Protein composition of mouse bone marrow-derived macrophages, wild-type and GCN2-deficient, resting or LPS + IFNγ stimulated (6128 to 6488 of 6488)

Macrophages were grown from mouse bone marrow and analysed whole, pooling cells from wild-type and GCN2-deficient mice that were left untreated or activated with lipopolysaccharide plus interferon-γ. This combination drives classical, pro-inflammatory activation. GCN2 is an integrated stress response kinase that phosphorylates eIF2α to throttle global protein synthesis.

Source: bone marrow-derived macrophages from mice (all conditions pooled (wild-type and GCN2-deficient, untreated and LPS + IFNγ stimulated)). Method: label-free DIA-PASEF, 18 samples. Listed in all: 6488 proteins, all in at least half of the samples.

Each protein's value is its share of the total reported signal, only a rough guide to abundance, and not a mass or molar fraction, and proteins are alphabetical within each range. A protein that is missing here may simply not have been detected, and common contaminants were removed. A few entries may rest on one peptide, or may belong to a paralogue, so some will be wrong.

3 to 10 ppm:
* Abitram Protein Abitram
* Acad10 Acyl-CoA dehydrogenase family member 10
* Adck5 Uncharacterized aarF domain-containing protein kinase 5
* Akap11 A kinase (PRKA) anchor protein 11
* Alg14 UDP-N-acetylglucosamine transferase subunit ALG14
* Alox5 Polyunsaturated fatty acid 5-lipoxygenase
* Alpl Alkaline phosphatase, tissue-nonspecific isozyme
* Ankrd54 Ankyrin repeat domain-containing protein 54
* Apba1 Amyloid-beta A4 precursor protein-binding family A member 1
* Arl5a ADP-ribosylation factor-like protein 5A
* Arl5c ADP-ribosylation factor-like protein 5C
* Arl6ip4 ADP-ribosylation factor-like protein 6-interacting protein 4
* Asf1b Histone chaperone ASF1B
* Atg4a-ps Cysteine protease
* Atg9a Autophagy-related protein 9A
* Atm Serine-protein kinase ATM
* Atp2b4 Plasma membrane calcium-transporting ATPase 4
* Atp5mc2/Atp5mc3/Atp5mc1 ATP synthase F(0) complex subunit C2, mitochondrial
* B3gnt3 N-acetyllactosaminide beta-1,3-N-acetylglucosaminyltransferase 3
* Bag2 BAG family molecular chaperone regulator 2
* Bag4 BAG family molecular chaperone regulator 4
* Bloc1s6 Biogenesis of lysosome-related organelles complex 1 subunit 6
* Bmpr2 Bone morphogenetic protein receptor type-2
* Bpgm Bisphosphoglycerate mutase
* Camsap1 Calmodulin-regulated spectrin-associated protein 1
* Camsap2 Calmodulin-regulated spectrin-associated protein 2
* Carmil1 F-actin-uncapping protein LRRC16A
* Casc3 Protein CASC3
* Ccdc97 Coiled-coil domain-containing protein 97
* Ccna2 Cyclin-A2
* Cep41 Centrosomal protein of 41 kDa
* Chac2 Putative glutathione-specific gamma-glutamylcyclotransferase 2
* Chaf1a Chromatin assembly factor 1 subunit A
* Chaf1b Chromatin assembly factor 1 subunit B
* Cinp Cyclin-dependent kinase 2-interacting protein
* Clcn6 H(+)/Cl(-) exchange transporter 6
* Cluap1 Clusterin-associated protein 1
* Cnot11 CCR4-NOT transcription complex subunit 11
* Coil Coilin
* Coprs Coordinator of PRMT5 and differentiation stimulator
* Crebbp Histone lysine acetyltransferase CREBBP
* Crtap Cartilage-associated protein
* Csf2rb Cytokine receptor common subunit beta
* Ctc1 CST complex subunit CTC1
* Ddx19b RNA helicase
* Ddx28 Probable ATP-dependent RNA helicase DDX28
* Ddx52 Probable ATP-dependent RNA helicase DDX52
* Ddx55 ATP-dependent RNA helicase DDX55
* Ddx59 Probable ATP-dependent RNA helicase DDX59
* Deptor DEP domain-containing mTOR-interacting protein
* Dgka Diacylglycerol kinase alpha
* Dipk2a Divergent protein kinase domain 2A
* Dis3l DIS3-like exonuclease 1
* Dnah9 Dynein, axonemal, heavy chain 9
* Dnajc21 DnaJ homolog subfamily C member 21
* Dpagt1 UDP-N-acetylglucosamine--dolichyl-phosphate N-acetylglucosaminephosphotransferase
* Dusp12 Dual specificity protein phosphatase 12
* Eaf1 ELL-associated factor 1
* Ehmt1 Histone-lysine N-methyltransferase EHMT1
* Elf1 ETS-related transcription factor Elf-1
* Entpd7 Ectonucleoside triphosphate diphosphohydrolase 7
* Esrra/Esrrb Steroid hormone receptor ERR1
* Fam120b Constitutive coactivator of peroxisome proliferator-activated receptor gamma
* Fam219a 2310028H24Rik protein
* Fbxl8 F-box/LRR-repeat protein 8
* Fbxo28 F-box only protein 28
* Fcrls Fc receptor-like S, scavenger receptor
* Fosl2 Fos-related antigen 2
* Galnt6 Polypeptide N-acetylgalactosaminyltransferase 6
* Gemin4 Gem (Nuclear organelle) associated protein 4
* Gm4841 Interferon-gamma-inducible GTPase Ifgga3 protein
* Gna11 Guanine nucleotide-binding protein subunit alpha-11
* Golim4 Golgi integral membrane protein 4
* Gpam Glycerol-3-phosphate acyltransferase 1, mitochondrial
* Gpatch1 G patch domain-containing protein 1
* Gtf2h1 General transcription factor IIH subunit 1
* Habp4 Intracellular hyaluronan-binding protein 4
* Hacl1 2-hydroxyacyl-CoA lyase 1
* Haghl Hydroxyacylglutathione hydrolase-like protein
* Haus1 HAUS augmin-like complex subunit 1
* Haus4 HAUS augmin-like complex subunit 4
* Heatr6 HEAT repeat-containing protein 6
* Herc1 HECT and RLD domain-containing E3 ubiquitin protein ligase family member 1
* Igfbp7 Insulin-like growth factor-binding protein 7
* Il18 Interleukin-18
* Ints14 Integrator complex subunit 14
* Irf1 Interferon regulatory factor 1
* Irf7 Interferon regulatory factor 7
* Itgb3 Integrin beta-3
* Jade2 E3 ubiquitin-protein ligase Jade-2
* Jup Junction plakoglobin
* Kdelr1 ER lumen protein-retaining receptor 1
* Kdm5c Lysine-specific demethylase 5C
* Kif22 Kinesin-like protein KIF22
* Kif23 Kinesin-like protein KIF23
* Leprot Leptin receptor gene-related protein
* Lgi2 Leucine-rich repeat LGI family member 2
* Lias Lipoyl synthase, mitochondrial
* Lmbrd2 G-protein coupled receptor-associated protein LMBRD2
* Map1lc3a Microtubule-associated protein 1 light chain 3 alpha
* Mars2 Methionine--tRNA ligase, mitochondrial
* Mcm3ap Germinal-center associated nuclear protein
* Med21 Mediator of RNA polymerase II transcription subunit 21
* Med24 Mediator of RNA polymerase II transcription subunit 24
* Metrnl Meteorin-like protein
* Mgat4b Alpha-1,3-mannosyl-glycoprotein 4-beta-N-acetylglucosaminyltransferase B
* Mgat5 Alpha-1,6-mannosylglycoprotein 6-beta-N-acetylglucosaminyltransferase A
* Mindy2 Ubiquitin carboxyl-terminal hydrolase MINDY-2
* Mkrn1 E3 ubiquitin-protein ligase makorin-1
* Mospd1 Motile sperm domain-containing protein 1
* Mppe1 Metallophosphoesterase 1
* Mprip Myosin phosphatase Rho-interacting protein
* mt-Co3 Cytochrome c oxidase subunit 3
* Mto1 5-taurinomethyluridine-[tRNA] synthase subunit MTO1, mitochondrial
* Myl9 Myosin regulatory light polypeptide 9
* Nfat5 Nuclear factor of activated T-cells 5
* Nfya Nuclear transcription factor Y subunit alpha
* Nlrc4 NLR family CARD domain-containing protein 4
* Noa1 Nitric oxide-associated protein 1
* Nol7 U3 small nucleolar RNA-associated protein NOL7
* Nop53 Ribosome biogenesis protein NOP53
* Otud7b/Otud7a OTU domain-containing protein 7B
* P3h1 Prolyl 3-hydroxylase 1
* Paip2 Polyadenylate-binding protein-interacting protein 2
* Pakap PALM2-AKAP2 fusion protein
* Pan2 PAN2-PAN3 deadenylation complex catalytic subunit Pan2
* Parp2 Poly [ADP-ribose] polymerase 2
* Pdzd11 PDZ domain-containing protein 11
* Phlpp1 PH domain leucine-rich repeat-containing protein phosphatase 1
* Pik3ca Phosphatidylinositol 4,5-bisphosphate 3-kinase catalytic subunit alpha isoform
* Pkdcc Extracellular tyrosine-protein kinase PKDCC
* Plxdc2 Plexin domain-containing protein 2
* Polr3e DNA-directed RNA polymerase III subunit RPC5
* Pom121 Nuclear envelope pore membrane protein POM 121
* Pphln1 Periphilin-1
* Ppp1r13l RelA-associated inhibitor
* Ppp6r2 Serine/threonine-protein phosphatase 6 regulatory subunit 2
* Pyurf Protein preY, mitochondrial
* Q8C708 Transmembrane protein C16orf54 homolog
* Q8K039 Uncharacterized protein KIAA1143 homolog
* Qpct Glutaminyl-peptide cyclotransferase
* Qtrt2 Queuine tRNA-ribosyltransferase accessory subunit 2
* Rab3ip Rab-3A-interacting protein
* Rc3h1 Roquin-1
* Rdh12 Retinol dehydrogenase 12
* Rgs3 Regulator of G-protein signaling 3
* Rhbdd2 Rhomboid domain-containing protein 2
* Rnf115 E3 ubiquitin-protein ligase RNF115
* Rnf41 E3 ubiquitin-protein ligase NRDP1
* Rpp14 Ribonuclease P protein subunit p14
* Rps19bp1 Active regulator of SIRT1
* Rpusd4 Pseudouridylate synthase RPUSD4, mitochondrial
* Rusf1 RUS family member 1
* Selenoo Protein adenylyltransferase SelO, mitochondrial
* Sephs2 Selenide, water dikinase 2
* Sgpp1 Sphingosine-1-phosphate phosphatase 1
* Slc12a2 Solute carrier family 12 member 2
* Slc26a6 Solute carrier family 26 member 6
* Slc38a2 Sodium-coupled neutral amino acid symporter 2
* Slc7a6 Y+L amino acid transporter 2
* Smim11 Small integral membrane protein 11
* Smyd2 N-lysine methyltransferase SMYD2
* Sp2 Transcription factor Sp2
* Spen Msx2-interacting protein
* Stau2 Double-stranded RNA-binding protein Staufen homolog 2
* Stx18 Syntaxin-18
* Susd6 Sushi domain-containing protein 6
* Synj2 Synaptojanin-2
* Synrg Synergin gamma
* Tcf25 Ribosome quality control complex subunit TCF25
* Tdp1 Tyrosyl-DNA phosphodiesterase 1
* Tfcp2 Alpha-globin transcription factor CP2
* Tlk2 Serine/threonine-protein kinase tousled-like 2
* Tmem128 Transmembrane protein 128
* Tmem129 E3 ubiquitin-protein ligase TM129
* Tmem175 Endosomal/lysosomal proton channel TMEM175
* Tmem41a Transmembrane protein 41A
* Tpst1 Protein-tyrosine sulfotransferase 1
* Trim59 Tripartite motif-containing protein 59
* Trps1 Zinc finger transcription factor Trps1
* Tsc22d1 TSC22 domain family protein 1
* Ttc33 Tetratricopeptide repeat protein 33
* Tubb4a Tubulin beta-4A chain
* Tyw1 S-adenosyl-L-methionine-dependent tRNA 4-demethylwyosine synthase TYW1
* Uaca Uveal autoantigen with coiled-coil domains and ankyrin repeats
* Ubald1 UBA-like domain-containing protein 1
* Ube3b Ubiquitin-protein ligase E3B
* Ulk3 Serine/threonine-protein kinase ULK3
* Unc119 Protein unc-119 homolog A
* Urb1 Nucleolar pre-ribosomal-associated protein 1
* Uros Uroporphyrinogen-III synthase
* Utp3 Something about silencing protein 10
* Uxt Protein UXT
* Vav2 Guanine nucleotide exchange factor VAV2
* Zdhhc18 Palmitoyltransferase ZDHHC18
* Zfp407 Zinc finger protein 407
* Zfp91 E3 ubiquitin-protein ligase ZFP91
* Znf263 Zinc finger protein 263
* Zswim7 Zinc finger SWIM domain-containing protein 7

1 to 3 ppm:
* 2410002F23Rik RIKEN cDNA 2410002F23 gene
* Agtrap Type-1 angiotensin II receptor-associated protein
* Agxt2 Alanine--glyoxylate aminotransferase 2, mitochondrial
* Amy1 Alpha-amylase 1
* Anln Anillin
* Armc5 Armadillo repeat-containing protein 5
* Atf2 Cyclic AMP-dependent transcription factor ATF-2
* Bcl2 Apoptosis regulator Bcl-2
* Birc5 Baculoviral IAP repeat-containing protein 5
* Ccdc32 Coiled-coil domain-containing protein 32
* Ccndbp1 Cyclin-D1-binding protein 1
* Ccnl2 Cyclin-L2
* Cdan1 Codanin-1
* Cenpq Centromere protein Q
* Cep250 Centrosome-associated protein CEP250
* Cfap221 Cilia- and flagella-associated protein 221
* Chek2 Serine/threonine-protein kinase Chk2
* Cib1 Calcium and integrin-binding protein 1
* Cnot4 CCR4-NOT transcription complex subunit 4
* Coq8a Atypical kinase COQ8A, mitochondrial
* Crocc Rootletin
* Crybg3 Beta/gamma crystallin domain-containing protein 3
* Cryzl2 Quinone oxidoreductase-like protein 2
* Ctnnd2 Catenin delta-2
* Custos Protein CUSTOS
* Dcaf1 DDB1- and CUL4-associated factor 1
* Dclk1 Serine/threonine-protein kinase DCLK1
* Dennd5a DENN domain-containing protein 5A
* Depdc5 GATOR1 complex protein DEPDC5
* Dgat1 Diacylglycerol O-acyltransferase 1
* Dgcr8 Microprocessor complex subunit DGCR8
* Dgkd Diacylglycerol kinase delta
* Dgkq Diacylglycerol kinase theta
* Dhrs9 Dehydrogenase/reductase SDR family member 9
* Dhx40 Probable ATP-dependent RNA helicase DHX40
* Dlg4 Disks large homolog 4
* Dnah8 Dynein axonemal heavy chain 8
* Ell RNA polymerase II elongation factor ELL
* ENSEMBL:ENSBTAP00000033053
* Fam210b Protein FAM210B, mitochondrial
* Fem1b Protein fem-1 homolog B
* Fggy FGGY carbohydrate kinase domain-containing protein
* Fhip1b FHF complex subunit HOOK-interacting protein 1B
* Fignl1 Fidgetin-like protein 1
* Fnip2 Folliculin-interacting protein 2
* Fos Protein c-Fos
* Golga1 Golgin subfamily A member 1
* Gpx7 Glutathione peroxidase 7
* Grpel2 GrpE protein homolog 2, mitochondrial
* Gtpbp10 GTP-binding protein 10
* Hmgxb4 HMG box domain-containing 4
* Hspa1b Heat shock 70 kDa protein 1B
* Itpr2 Inositol 1,4,5-trisphosphate-gated calcium channel ITPR2
* Kctd5 BTB/POZ domain-containing protein KCTD5
* Kdelr2 ER lumen protein-retaining receptor 2
* Kif2c Kinesin-like protein KIF2C
* Kif4 Chromosome-associated kinesin KIF4
* Ldaf1 Lipid droplet assembly factor 1
* Ldb1 LIM domain-binding protein 1
* Lpar5 Lysophosphatidic acid receptor 5
* Map3k4 Mitogen-activated protein kinase kinase kinase 4
* Map4k2 Mitogen-activated protein kinase kinase kinase kinase 2
* Mapk8 Mitogen-activated protein kinase
* Mapkap1 Target of rapamycin complex 2 subunit MAPKAP1
* Mbnl3 Muscleblind-like protein 3
* Mcrs1 Microspherule protein 1
* Med29 Mediator of RNA polymerase II transcription subunit 29
* Mettl6 tRNA N(3)-cytidine methyltransferase METTL6
* Mfsd6 Major facilitator superfamily domain-containing protein 6
* Mib2 E3 ubiquitin-protein ligase MIB2
* Mnt Max-binding protein MNT
* Mphosph8 M-phase phosphoprotein 8
* Mpp7 MAGUK p55 subfamily member 7
* Mrm1 rRNA methyltransferase 1, mitochondrial
* Ms4a7 Membrane-spanning 4-domains, subfamily A, member 7
* Mtnd4l NADH-ubiquinone oxidoreductase chain 4L
* Mtrf1 Peptide chain release factor 1, mitochondrial
* N4bp2l1 NEDD4-binding protein 2-like 1
* Nbeal1 Neurobeachin-like 1
* Ncapg2 Condensin-2 complex subunit G2
* Ncoa1 Nuclear receptor coactivator 1
* Ncoa2 Nuclear receptor coactivator 2
* Nedd4 HECT-type E3 ubiquitin transferase
* Nipa1 Magnesium transporter NIPA1
* Nr2c2 Nuclear receptor subfamily 2 group C member 2
* Nsd2 Histone-lysine N-methyltransferase NSD2
* Nsmce1 Non-structural maintenance of chromosomes element 1 homolog
* Ogfrl1 Opioid growth factor receptor-like protein 1
* Paxip1 PAX-interacting protein 1
* Pclaf PCNA-associated factor
* Pdcd2l Programmed cell death protein 2-like
* Phf21a PHD finger protein 21A
* Plekhf1 Pleckstrin homology domain-containing family F member 1
* Plekhg3 Pleckstrin homology domain-containing family G member 3
* Plpp1 Phospholipid phosphatase 1
* Polr1g DNA-directed RNA polymerase I subunit RPA34
* Polr3b DNA-directed RNA polymerase III subunit RPC2
* Pop5 Ribonuclease P/MRP protein subunit POP5
* Pou2f1 POU domain, class 2, transcription factor 1
* Ppp1r3d Protein phosphatase 1, regulatory subunit 3D
* Prcc Papillary Renal Cell carcinoma (Translocation-associated)
* Prkag2 5'-AMP-activated protein kinase subunit gamma-2
* Prkdc DNA-dependent protein kinase catalytic subunit
* Prodh Proline dehydrogenase 1, mitochondrial
* Prorp Mitochondrial ribonuclease P catalytic subunit
* Prr14 Proline-rich protein 14
* Q9DAY5 UPF0669 protein C6orf120 homolog
* Rabepk Rab9 effector protein with kelch motifs
* Racgap1 Rac GTPase-activating protein 1
* Rasgrp3 RAS, guanyl-releasing protein 3
* Rbmx2 RNA-binding motif protein, X-linked 2
* Sin3b Paired amphipathic helix protein Sin3b
* Slamf8 SLAM family member 8
* Slc25a30 Kidney mitochondrial carrier protein 1
* Slc35c2 Solute carrier family 35 member C2
* Slc36a4 Neutral amino acid uniporter 4
* Slc48a1 Heme transporter HRG1
* Slco3a1 Solute carrier organic anion transporter family member 3A1
* Spsb2 SPRY domain-containing SOCS box protein 2
* Steap4 Metalloreductase STEAP4
* Syn1 Synapsin-1
* Tapt1 Transmembrane anterior posterior transformation protein 1
* Tbc1d8 TBC1 domain family member 8
* Tirap Toll/interleukin-1 receptor domain-containing adapter protein
* Tmem41b Transmembrane protein 41B
* Tmem62 Transmembrane protein 62
* Tnfrsf14 Tumor necrosis factor receptor superfamily member 14
* Tnfrsf1a Tumor necrosis factor receptor superfamily member 1A
* Tnfsf9 Tumor necrosis factor ligand superfamily member 9
* Tnip2 TNFAIP3-interacting protein 2
* Tppp3 Tubulin polymerization-promoting protein family member 3
* Trp53rkb Non-specific serine/threonine protein kinase
* Tsc22d3 TSC22 domain family protein 3
* Tspan31 Tetraspanin-31
* Tti1 TELO2-interacting protein 1 homolog
* Tyrobp TYRO protein tyrosine kinase-binding protein
* Ube2q2 Ubiquitin-conjugating enzyme E2 Q2
* Ube2s Ubiquitin-conjugating enzyme E2 S
* Umad1 UMAP1-MVP12-associated (UMA) domain-containing 1
* Usp30 Ubiquitin carboxyl-terminal hydrolase 30
* Wdtc1 WD and tetratricopeptide repeats protein 1
* Whamm WASP homolog-associated protein with actin, membranes and microtubules
* Zbtb21 Zinc finger and BTB domain-containing 21
* Zcrb1 Zinc finger CCHC-type and RNA-binding motif-containing protein 1
* Zftraf1 Zinc finger TRAF-type-containing protein 1

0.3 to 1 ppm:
* Dpy19l4 Probable C-mannosyltransferase DPY19L4
* Fchsd1 F-BAR and double SH3 domains protein 1
* H2-DMb1 Class II histocompatibility antigen, M beta 1 chain
* Map3k6 Mitogen-activated protein kinase kinase kinase 6
* Mtcl2 Microtubule cross-linking factor 2
* Nsmce3 Non-structural maintenance of chromosomes element 3 homolog
* Prdm2 PR domain-containing 2, with ZNF domain
* Prkab2 5'-AMP-activated protein kinase subunit beta-2
* Prkd2 Serine/threonine-protein kinase D2
* Rtn4ip1 NAD(P)H oxidoreductase RTN4IP1, mitochondrial
* Slc7a7 Y+L amino acid transporter 1
* Tarbp1 tRNA (guanosine(18)-2'-O)-methyltransferase TARBP1
* Trim30c Tripartite motif-containing 30C
* Wiz Protein Wiz
* Znf330 Zinc finger protein 330
* Znhit6 Box C/D snoRNA protein 1

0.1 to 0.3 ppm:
* Cdh1 Cadherin-1